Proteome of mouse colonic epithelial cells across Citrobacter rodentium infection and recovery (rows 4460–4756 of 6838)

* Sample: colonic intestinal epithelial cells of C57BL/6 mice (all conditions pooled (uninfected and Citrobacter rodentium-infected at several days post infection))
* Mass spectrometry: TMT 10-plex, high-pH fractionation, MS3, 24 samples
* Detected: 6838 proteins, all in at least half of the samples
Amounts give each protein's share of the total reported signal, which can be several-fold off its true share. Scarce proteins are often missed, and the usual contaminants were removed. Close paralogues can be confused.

Gene	Accession	Description	Abundance (ppm)	Seen in
Sphk2	Q9JIA7	Sphingosine kinase 2	25	24/24
Chkb	O55229	Choline/ethanolamine kinase	25	24/24
Slc39a11	Q8BWY7	Zinc transporter ZIP11	25	24/24
Nipal1	Q8BMW7	Magnesium transporter NIPA3	25	24/24
Tmem102	Q3UPR7	Transmembrane protein 102	25	24/24
Coa5	Q99M07	Cytochrome c oxidase assembly factor 5	25	24/24
Cxxc1	Q9CWW7	CXXC-type zinc finger protein 1	25	24/24
Elp2	Q91WG4	Elongator complex protein 2	25	24/24
Fgd6	Q69ZL1	FYVE, RhoGEF and PH domain-containing protein 6	25	24/24
Arid4a	F8VPQ2	AT-rich interactive domain-containing protein 4A	25	16/24
Smarca2	Q6DIC0	SWI/SNF-related matrix-associated actin-dependent regulator of chromatin subfamily A member 2	25	24/24
Slc7a1	Q09143	High affinity cationic amino acid transporter 1	25	24/24
Gfer	P56213	FAD-linked sulfhydryl oxidase ALR	25	24/24
Ccdc91	Q9D8L5	Coiled-coil domain-containing protein 91	25	24/24
Igsf5	Q7TSN7	Immunoglobulin superfamily member 5	25	24/24
Mnat1	P51949	CDK-activating kinase assembly factor MAT1	25	24/24
Cyp2d26	Q8CIM7	Cytochrome P450 2D26	25	24/24
Adgre5	Q9Z0M6	Adhesion G protein-coupled receptor E5	25	24/24
Poglut3	G5E897	Protein O-glucosyltransferase 3	25	24/24
Ints14	Q8R3P6	Integrator complex subunit 14	25	24/24
Cd2bp2	Q9CWK3	CD2 antigen cytoplasmic tail-binding protein 2	25	24/24
Cnot11	Q9CWN7	CCR4-NOT transcription complex subunit 11	25	24/24
Acp2	P24638	Lysosomal acid phosphatase	25	24/24
Sparc	P07214	SPARC	25	24/24
Pglyrp1	O88593	Peptidoglycan recognition protein 1	25	24/24
Sh3bp5l	Q99LH9	SH3 domain-binding protein 5-like	25	24/24
Zfyve19	Q9DAZ9	Abscission/NoCut checkpoint regulator	25	24/24
Ddx56	Q9D0R4	Probable ATP-dependent RNA helicase DDX56	25	24/24
Nkrf	Q8BY02	NF-kappa-B-repressing factor	25	24/24
Herc2	Q4U2R1	E3 ubiquitin-protein ligase HERC2	25	24/24
Pcbd1	P61458	Pterin-4-alpha-carbinolamine dehydratase	25	24/24
Dnmt3a	O88508	DNA (cytosine-5)-methyltransferase 3A	25	24/24
Nadk	P58058	NAD kinase	25	24/24
Phf2	Q9WTU0	Lysine-specific demethylase PHF2	25	24/24
Tor1b	Q9ER41	Torsin-1B	25	24/24
Zdhhc21	Q9D270	Palmitoyltransferase ZDHHC21	25	24/24
Cryzl2	Q3UNZ8	Quinone oxidoreductase-like protein 2	25	24/24
Med24	Q99K74	Mediator of RNA polymerase II transcription subunit 24	25	24/24
Ccs	Q9WU84	Copper chaperone for superoxide dismutase	25	24/24
Pcif1	P59114	mRNA (2'-O-methyladenosine-N(6)-)-methyltransferase	25	24/24
Dpysl3	Q62188	Dihydropyrimidinase-related protein 3	25	24/24
Coq7	P97478	NADPH-dependent 3-demethoxyubiquinone 3-hydroxylase, mitochondrial	25	24/24
Rras	P10833	Ras-related protein R-Ras	25	24/24
Smtn	Q921U8	Smoothelin	25	24/24
Nkiras2	Q9CR56	NF-kappa-B inhibitor-interacting Ras-like protein 2	25	24/24
Pold2	O35654	DNA polymerase delta subunit 2	25	24/24
Chmp1b1	Q99LU0	Charged multivesicular body protein 1B1	25	24/24
Saysd1	Q8K190	SAYSvFN domain-containing protein 1	24	24/24
Znf219	Q6IQX8	Zinc finger protein 219	24	24/24
Nbr1	P97432	Next to BRCA1 gene 1 protein	24	24/24
Ctse	P70269	Cathepsin E	24	24/24
Lrch3	Q8BVU0	DISP complex protein LRCH3	24	24/24
Pygl	Q9ET01	Glycogen phosphorylase, liver form	24	24/24
Khk	P97328	Ketohexokinase	24	24/24
Cdx2	P43241	Homeobox protein CDX-2	24	24/24
Tmem65	Q4VAE3	Transmembrane protein 65	24	24/24
Serping1	P97290	Plasma protease C1 inhibitor	24	24/24
Custos	Q3UY34	Protein CUSTOS	24	24/24
Ints10	Q8K2A7	Integrator complex subunit 10	24	24/24
Dgat1	Q9Z2A7	Diacylglycerol O-acyltransferase 1	24	24/24
Kifc1	Q9QWT9	Kinesin-like protein KIFC1	24	24/24
Cdc27	A2A6Q5	Cell division cycle protein 27 homolog	24	24/24
Naaa	Q9D7V9	N-acylethanolamine-hydrolyzing acid amidase	24	24/24
Zmym2	Q9CU65	Zinc finger MYM-type protein 2	24	24/24
Pi4k2a	Q2TBE6	Phosphatidylinositol 4-kinase type 2-alpha	24	24/24
Sardh	Q99LB7	Sarcosine dehydrogenase, mitochondrial	24	24/24
Bax	Q07813	Apoptosis regulator BAX	24	24/24
Mrpl42	Q9CPV3	Large ribosomal subunit protein mL42	24	24/24
Mtrfr	Q80VP5	Mitochondrial translation release factor in rescue	24	24/24
Gnl2	Q99LH1	Nucleolar GTP-binding protein 2	24	24/24
Gtf2ird1	Q9JI57	General transcription factor II-I repeat domain-containing protein 1	24	24/24
Gmpr2	Q99L27	GMP reductase 2	24	24/24
Znf330	Q922H9	Zinc finger protein 330	24	24/24
Kdelr1	Q99JH8	ER lumen protein-retaining receptor 1	24	24/24
Med13	Q5SWW4	Mediator of RNA polymerase II transcription subunit 13	24	24/24
Nfia	Q02780	Nuclear factor 1 A-type	24	24/24
Pigk	Q9CXY9	GPI-anchor transamidase	24	24/24
Exosc4	Q921I9	Exosome complex component RRP41	24	24/24
Lpcat2	Q8BYI6	Lysophosphatidylcholine acyltransferase 2	24	24/24
Ppp2r1b	Q7TNP2	Serine/threonine-protein phosphatase 2A 65 kDa regulatory subunit A beta isoform	24	24/24
Mad2l1bp	Q9DCX1	MAD2L1-binding protein	24	24/24
Dhx58	Q99J87	ATP-dependent RNA helicase DHX58	24	16/24
Med25	Q8VCB2	Mediator of RNA polymerase II transcription subunit 25	24	24/24
Slc35b3	Q922Q5	Adenosine 3'-phospho 5'-phosphosulfate transporter 2	24	24/24
Oasl1	Q8VI94	2'-5'-oligoadenylate synthase-like protein 1	24	24/24
Bag4	Q8CI61	BAG family molecular chaperone regulator 4	24	24/24
Ppp3r1	Q63810	Calcineurin subunit B type 1	24	24/24
Rab3a	P63011	Ras-related protein Rab-3A	24	24/24
Atn1	O35126	Atrophin-1	24	24/24
Ccdc127	Q3TC33	Coiled-coil domain-containing protein 127	24	24/24
Tbc1d10a	P58802	TBC1 domain family member 10A	24	24/24
Selenot	P62342	Thioredoxin reductase-like selenoprotein T	24	24/24
Exosc5	Q9CRA8	Exosome complex component RRP46	24	24/24
Pi4k2b	Q8CBQ5	Phosphatidylinositol 4-kinase type 2-beta	24	24/24
Dr1	Q91WV0	Protein Dr1	24	24/24
Bfar	Q8R079	Bifunctional apoptosis regulator	24	24/24
Pigb	Q9JJQ0	GPI alpha-1,2-mannosyltransferase 3	24	24/24
Exd2	Q8VEG4	Exonuclease 3'-5' domain-containing protein 2	24	24/24
St3gal1	P54751	CMP-N-acetylneuraminate-beta-galactosamide-alpha-2,3-sialyltransferase 1	24	24/24
Gabarap	Q9DCD6	Gamma-aminobutyric acid receptor-associated protein	24	16/24
Ubn1	Q4G0F8	Ubinuclein-1	24	24/24
Taf7	Q9R1C0	Transcription initiation factor TFIID subunit 7	24	24/24
Panx1	Q9JIP4	Pannexin-1	24	24/24
Reps1	O54916	RalBP1-associated Eps domain-containing protein 1	24	24/24
Pex1	Q5BL07	Peroxisomal ATPase PEX1	24	24/24
Khdc4	Q3TCX3	KH homology domain-containing protein 4	24	24/24
Gramd2b	Q6PEM6	GRAM domain-containing protein 2B	24	24/24
Utp11	Q9CZJ1	Probable U3 small nucleolar RNA-associated protein 11	23	24/24
Vamp4	O70480	Vesicle-associated membrane protein 4	23	24/24
Oxr1	Q4KMM3	Oxidation resistance protein 1	23	24/24
Alg1	Q921Q3	Chitobiosyldiphosphodolichol beta-mannosyltransferase	23	24/24
Dnmbp	Q6TXD4	Dynamin-binding protein	23	24/24
Ankrd44	B2RXR6	Serine/threonine-protein phosphatase 6 regulatory ankyrin repeat subunit B	23	24/24
Trmt5	Q9D0C4	tRNA (guanine(37)-N(1))-methyltransferase	23	24/24
Qrich1	Q3UA37	Transcriptional regulator QRICH1	23	24/24
Timm17a	Q9Z0V8	Mitochondrial import inner membrane translocase subunit Tim17-A	23	24/24
Lpin2	Q99PI5	Phosphatidate phosphatase LPIN2	23	24/24
Lmf1	Q3U3R4	Lipase maturation factor 1	23	24/24
Nudcd2	Q9CQ48	NudC domain-containing protein 2	23	24/24
Map1s	Q8C052	Microtubule-associated protein 1S	23	24/24
Gpatch11	Q3UFS4	G patch domain-containing protein 11	23	24/24
Dmxl1	Q6PNC0	DmX-like protein 1	23	24/24
Mapk9	Q9WTU6	Mitogen-activated protein kinase 9	23	24/24
Agpat3	Q9D517	1-acyl-sn-glycerol-3-phosphate acyltransferase gamma	23	24/24
Sting1	Q3TBT3	Stimulator of interferon genes protein	23	24/24
C1d	O35473	Nuclear nucleic acid-binding protein C1D	23	24/24
Smad1	P70340	Mothers against decapentaplegic homolog 1	23	24/24
Ube2c	Q9D1C1	Ubiquitin-conjugating enzyme E2 C	23	24/24
Pcid2	Q8BFV2	PCI domain-containing protein 2	23	24/24
Nop9	Q8BMC4	Nucleolar protein 9	23	16/24
Ranbp10	Q6VN19	Ran-binding protein 10	23	24/24
Dmd	P11531	Dystrophin	23	24/24
Nktr	P30415	NK-tumor recognition protein	23	24/24
Rxra	P28700	Retinoic acid receptor RXR-alpha	23	24/24
Psmg2	Q9EST4	Proteasome assembly chaperone 2	23	24/24
Rab24	P35290	Ras-related protein Rab-24	23	24/24
Dnajc21	E9Q8D0	DnaJ homolog subfamily C member 21	23	24/24
Mmgt1	Q8K273	ER membrane protein complex subunit 5	23	24/24
Fndc3b	Q6NWW9	Fibronectin type III domain-containing protein 3B	23	24/24
Suds3	Q8BR65	Sin3 histone deacetylase corepressor complex component SDS3	23	24/24
Mettl17	Q3U2U7	Ribosome assembly protein METTL17, mitochondrial	23	24/24
Fam76a	Q922G2	Protein FAM76A	23	24/24
Bap1	Q99PU7	Ubiquitin carboxyl-terminal hydrolase BAP1	23	24/24
Gsdme	Q9Z2D3	Gasdermin-E	23	24/24
Tsr1	Q5SWD9	Pre-rRNA-processing protein TSR1 homolog	23	24/24
Tada3	Q8R0L9	Transcriptional adapter 3	23	24/24
Yipf4	Q8C407	Protein YIPF4	23	24/24
Dmac2l	Q9CRA7	ATP synthase subunit s, mitochondrial	23	24/24
Nif3l1	Q9EQ80	NIF3-like protein 1	23	24/24
Apoc1	P34928	Apolipoprotein C-I	23	24/24
Epha2	Q03145	Ephrin type-A receptor 2	23	24/24
Trmt112	Q9DCG9	Multifunctional methyltransferase subunit TRM112-like protein	23	24/24
Tmem120a	Q8C1E7	Transmembrane protein 120A	23	24/24
Lgmn	O89017	Legumain	23	24/24
Nip7	Q9CXK8	60S ribosome subunit biogenesis protein NIP7 homolog	23	24/24
Nrf1	Q9WU00	Nuclear respiratory factor 1	23	24/24
Rbm19	Q8R3C6	Probable RNA-binding protein 19	23	24/24
Ndel1	Q9ERR1	Nuclear distribution protein nudE-like 1	23	24/24
Galt	Q03249	Galactose-1-phosphate uridylyltransferase	23	24/24
Prrc2b	Q7TPM1	Protein PRRC2B	23	24/24
Lsm3	P62311	U6 snRNA-associated Sm-like protein LSm3	23	24/24
Exosc8	Q9D753	Exosome complex component RRP43	23	24/24
Znf609	Q8BZ47	Zinc finger protein 609	23	24/24
Hycc2	Q8C729	Hyccin 2	23	24/24
Mlx	O08609	Max-like protein X	23	24/24
Rab13	Q9DD03	Ras-related protein Rab-13	22	24/24
Phf10	Q9D8M7	PHD finger protein 10	22	24/24
Stxbp1	O08599	Syntaxin-binding protein 1	22	24/24
Npc1	O35604	NPC intracellular cholesterol transporter 1	22	24/24
COA4	Q8BT51	Cytochrome c oxidase assembly factor 4 homolog, mitochondrial	22	24/24
Slc25a25	A2ASZ8	Mitochondrial adenyl nucleotide antiporter SLC25A25	22	24/24
Pggt1b	Q8BUY9	Geranylgeranyl transferase type-1 subunit beta	22	24/24
Lamc1	P02468	Laminin subunit gamma-1	22	24/24
Gatd1	Q8BFQ8	Glutamine amidotransferase-like class 1 domain-containing protein 1	22	24/24
Fdx2	Q9CPW2	Ferredoxin-2, mitochondrial	22	16/24
Nop10	Q9CQS2	H/ACA ribonucleoprotein complex subunit 3	22	24/24
Gca	Q8VC88	Grancalcin	22	24/24
Serinc1	Q9QZI8	Serine incorporator 1	22	24/24
Phf6	Q9D4J7	PHD finger protein 6	22	24/24
Nosip	Q9D6T0	Nitric oxide synthase-interacting protein	22	24/24
Aarsd1	Q3THG9	Alanyl-tRNA editing protein Aarsd1	22	24/24
Tma7	Q8K003	Translation machinery-associated protein 7	22	24/24
Syf2	Q9D198	Pre-mRNA-splicing factor SYF2	22	24/24
Pag1	Q3U1F9	Phosphoprotein associated with glycosphingolipid-enriched microdomains 1	22	24/24
Rpf2	Q9JJ80	Ribosome production factor 2 homolog	22	24/24
Atp9b	P98195	Probable phospholipid-transporting ATPase IIB	22	24/24
Rmnd5a	Q80YQ8	E3 ubiquitin-protein ligase RMND5A	22	24/24
Tusc3	Q8BTV1	Dolichyl-diphosphooligosaccharide--protein glycosyltransferase subunit TUSC3	22	24/24
Bcl7b	Q921K9	B-cell CLL/lymphoma 7 protein family member B	22	24/24
Ranbp9	P69566	Ran-binding protein 9	22	24/24
Plxna2	P70207	Plexin-A2	22	24/24
Gatm	Q9D964	Glycine amidinotransferase, mitochondrial	22	24/24
Cracr2a	Q3UP38	EF-hand calcium-binding domain-containing protein 4B	22	24/24
Phax	Q9JJT9	Phosphorylated adapter RNA export protein	22	24/24
Q5EBG8	Q5EBG8	Uncharacterized protein C1orf50 homolog	22	24/24
Rpa2	Q62193	Replication protein A 32 kDa subunit	22	24/24
Tmem38b	Q9DAV9	Trimeric intracellular cation channel type B	22	24/24
Dpy30	Q99LT0	Protein dpy-30 homolog	22	24/24
Krr1	Q8BGA5	KRR1 small subunit processome component homolog	22	24/24
Ensa	P60840	Alpha-endosulfine	22	24/24
Vtn	P29788	Vitronectin	22	24/24
Leng8	Q8CBY3	Leukocyte receptor cluster member 8 homolog	22	24/24
Mtf2	Q02395	Metal-response element-binding transcription factor 2	22	24/24
Casc3	Q8K3W3	Protein CASC3	22	24/24
Bach1	P97302	Transcription regulator protein BACH1	22	24/24
Ncald	Q91X97	Neurocalcin-delta	22	24/24
Rnf121	Q8R1Z9	E3 ubiquitin ligase Rnf121	22	24/24
Ube2d3	P61079	Ubiquitin-conjugating enzyme E2 D3	22	24/24
Bcar3	Q9QZK2	Breast cancer anti-estrogen resistance protein 3 homolog	22	24/24
Tmem131	O70472	Transmembrane protein 131	22	24/24
Pus1	Q9WU56	Pseudouridylate synthase 1 homolog	22	24/24
Entpd8	Q8K0L2	Ectonucleoside triphosphate diphosphohydrolase 8	22	24/24
Rnf181	Q9CY62	E3 ubiquitin-protein ligase RNF181	22	24/24
Cyth1	Q9QX11	Cytohesin-1	22	24/24
Fosl2	P47930	Fos-related antigen 2	22	24/24
Pan3	Q640Q5	PAN2-PAN3 deadenylation complex subunit Pan3	22	16/24
Carnmt1	Q80UY1	Carnosine N-methyltransferase	22	24/24
Ccser1	Q8C0C4	Serine-rich coiled-coil domain-containing protein 1	22	24/24
Ank1	Q02357	Ankyrin-1	22	24/24
Otulin	Q3UCV8	Ubiquitin thioesterase otulin	22	24/24
Tp53bp2	Q8CG79	Apoptosis-stimulating of p53 protein 2	22	24/24
Tmem51	Q99LG1	Transmembrane protein 51	22	24/24
Shpk	Q9D5J6	Sedoheptulokinase	22	24/24
Plekha1	Q8BUL6	Pleckstrin homology domain-containing family A member 1	22	24/24
Scrn2	Q8VCA8	Secernin-2	22	24/24
Med18	Q9CZ82	Mediator of RNA polymerase II transcription subunit 18	22	16/24
Nop53	Q8BK35	Ribosome biogenesis protein NOP53	22	24/24
Lancl1	O89112	Glutathione S-transferase LANCL1	22	24/24
Cyp2c54	Q6XVG2	Cytochrome P450 2C54	22	24/24
Tbc1d23	Q8K0F1	TBC1 domain family member 23	22	24/24
Tdrd7	Q8K1H1	Tudor domain-containing protein 7	22	24/24
Itpkc	Q7TS72	Inositol-trisphosphate 3-kinase C	22	24/24
Vma22	Q8VE99	Vacuolar ATPase assembly protein VMA22	22	24/24
Cept1	Q8BGS7	Choline/ethanolaminephosphotransferase 1	22	24/24
Cop1	Q9R1A8	E3 ubiquitin-protein ligase COP1	21	24/24
Cry1	P97784	Cryptochrome-1	21	24/24
Adck1	Q9D0L4	AarF domain-containing protein kinase 1	21	24/24
Ube2g1	P62254	Ubiquitin-conjugating enzyme E2 G1	21	24/24
Igsf3	Q6ZQA6	Immunoglobulin superfamily member 3	21	24/24
Sms	P97355	Spermine synthase	21	24/24
Ugt2a3	Q8BWQ1	UDP-glucuronosyltransferase 2A3	21	24/24
Vps39	Q8R5L3	Vam6/Vps39-like protein	21	24/24
Scamp5	Q9JKD3	Secretory carrier-associated membrane protein 5	21	24/24
Commd9	Q8K2Q0	COMM domain-containing protein 9	21	24/24
Ascc1	Q9D8Z1	Activating signal cointegrator 1 complex subunit 1	21	24/24
Trappc6b	Q9D289	Trafficking protein particle complex subunit 6B	21	24/24
Ctdsp1	P58466	Carboxy-terminal domain RNA polymerase II polypeptide A small phosphatase 1	21	24/24
Tmem160	Q9D938	Transmembrane protein 160	21	24/24
Morf4l2	Q9R0Q4	Mortality factor 4-like protein 2	21	24/24
Xpnpep3	B7ZMP1	Xaa-Pro aminopeptidase 3	21	24/24
Mast4	Q811L6	Microtubule-associated serine/threonine-protein kinase 4	21	24/24
Chd1	P40201	Chromodomain-helicase-DNA-binding protein 1	21	24/24
Plod3	Q9R0E1	Multifunctional procollagen lysine hydroxylase and glycosyltransferase LH3	21	24/24
Hypk	Q9CR41	Huntingtin-interacting protein K	21	24/24
Hdhd2	Q3UGR5	Haloacid dehalogenase-like hydrolase domain-containing protein 2	21	16/24
Ebag9	Q9D0V7	Receptor-binding cancer antigen expressed on SiSo cells	21	24/24
Apbb1ip	Q8R5A3	Amyloid beta A4 precursor protein-binding family B member 1-interacting protein	21	24/24
Rps27a	P62983	Ubiquitin-ribosomal protein eS31 fusion protein	21	24/24
Rrp15	Q9CYX7	RRP15-like protein	21	24/24
Arfgef3	Q3UGY8	Brefeldin A-inhibited guanine nucleotide-exchange protein 3	21	24/24
Baz1a	O88379	Bromodomain adjacent to zinc finger domain protein 1A	21	24/24
Zfyve16	Q80U44	Zinc finger FYVE domain-containing protein 16	21	24/24
Prkg2	Q61410	cGMP-dependent protein kinase 2	21	24/24
Efemp2	Q9WVJ9	EGF-containing fibulin-like extracellular matrix protein 2	21	24/24
Igsf9	Q05BQ1	Protein turtle homolog A	21	24/24
Caap1	Q8VDY9	Caspase activity and apoptosis inhibitor 1	21	24/24
Slc37a2	Q9WU81	Glucose-6-phosphate exchanger SLC37A2	21	24/24
Kif1b	Q60575	Kinesin-like protein KIF1B	21	24/24
Znrf2	Q71FD5	E3 ubiquitin-protein ligase ZNRF2	21	24/24
H2-Eb1	P18468	H-2 class II histocompatibility antigen, I-A beta chain	21	24/24
Stk3	Q9JI10	Serine/threonine-protein kinase 3	21	24/24
Reps2	Q80XA6	RalBP1-associated Eps domain-containing protein 2	21	24/24
Nrbp1	Q99J45	Nuclear receptor-binding protein	21	24/24
Cic	Q924A2	Protein capicua homolog	21	24/24
Uck2	Q99PM9	Uridine-cytidine kinase 2	21	24/24
Brms1	Q99N20	Breast cancer metastasis-suppressor 1 homolog	21	24/24
Ndfip2	Q91ZP6	NEDD4 family-interacting protein 2	21	24/24
Dnlz	Q9D113	DNL-type zinc finger protein	21	16/24
Mapk8	Q91Y86	Mitogen-activated protein kinase 8	21	16/24
Hpse	Q6YGZ1	Heparanase	21	24/24
Lsg1	Q3UM18	Large subunit GTPase 1 homolog	21	24/24
Itgb5	O70309	Integrin beta-5	21	24/24
Arl2	Q9D0J4	ADP-ribosylation factor-like protein 2	21	16/24
Slc1a4	O35874	Neutral amino acid transporter A	21	24/24
Ubr7	Q8BU04	Putative E3 ubiquitin-protein ligase UBR7	21	24/24
Nol6	Q8R5K4	Nucleolar protein 6	21	24/24
Cela1	Q91X79	Chymotrypsin-like elastase family member 1	21	24/24
Osbpl2	Q8BX94	Oxysterol-binding protein-related protein 2	21	24/24
Aplp2	Q06335	Amyloid beta precursor like protein 2	21	24/24
Rpusd3	Q14AI6	Mitochondrial mRNA pseudouridine synthase Rpusd3	21	24/24
Cox19	Q8K0C8	Cytochrome c oxidase assembly protein COX19	21	24/24
Chchd1	Q9CQA6	Small ribosomal subunit protein mS37	21	24/24
Usp16	Q99LG0	Ubiquitin carboxyl-terminal hydrolase 16	21	24/24
Ap4e1	Q80V94	AP-4 complex subunit epsilon-1	21	24/24
Mrgbp	Q9DAT2	MRG/MORF4L-binding protein	21	24/24
Q3TQI7	Q3TQI7	Splicing factor C9orf78 homolog	21	24/24
Lcor	Q6ZPI3	Ligand-dependent corepressor	21	24/24